# Csnk1g2 (Casein kinase I isoform gamma-2), Rattus norvegicus [Q62762]

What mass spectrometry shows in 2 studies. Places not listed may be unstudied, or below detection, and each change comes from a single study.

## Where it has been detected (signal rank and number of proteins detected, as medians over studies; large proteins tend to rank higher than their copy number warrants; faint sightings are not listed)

INS-1E cells | no. 3400 of 10000 (1 study)
bone marrow mesenchymal stromal cells | no. 4000 of 7300 (1 study)

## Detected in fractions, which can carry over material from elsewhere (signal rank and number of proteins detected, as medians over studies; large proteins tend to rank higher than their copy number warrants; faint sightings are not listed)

INS-1E cells, nucleus | no. 1400 of 9300 (1 study)
INS-1E cells, membranes | no. 2000 of 9300 (1 study)

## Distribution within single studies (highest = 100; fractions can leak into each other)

fractions of INS-1E cells: nucleus 100, membranes 44, whole 21

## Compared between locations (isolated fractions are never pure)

membrane fraction vs total lysate, in Rattus norvegicus INS-1E cells: 1.7-fold higher (n=3)
nucleus vs total lysate, in Rattus norvegicus INS-1E cells: 4.4-fold higher (n=3)